Title: BP1204 TIM-barrel domain-containing protein, Bordetella pertussis [Q7VYV3]

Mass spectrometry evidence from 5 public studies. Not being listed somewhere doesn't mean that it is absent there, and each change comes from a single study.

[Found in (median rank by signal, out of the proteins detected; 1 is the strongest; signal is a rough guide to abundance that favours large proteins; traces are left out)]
* cultured cells — #490 of 1500 (4 studies, 240 to 1000)

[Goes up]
* hfq deletion vs wild type, both in iron-replete medium, in Bordetella pertussis Tohama I cultured in Steiner-Scholte medium: 2x (n=4)

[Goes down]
* iron-depleted vs iron-replete medium, hfq mutant, in Bordetella pertussis Tohama I cultured in Steiner-Scholte medium: 2.1x (n=4)
* JN1 rplN 5'-UTR mutant vs wild type, in Bordetella pertussis Tohama I bacterial cells grown in Stainer-Scholte medium: 5x (n=3)
* JN1 rplN 5'-UTR mutant vs wild type, in TCA-precipitated culture supernatant of Bordetella pertussis Tohama I grown in Stainer-Scholte medium: 2.4x (n=3)
* 18 h 45 min vs 12 h of batch culture, in Bordetella pertussis Tohama I cells from batch bioreactor cultures in chemically defined Stainer-Scholte-derived medium: 1.7x (n=3)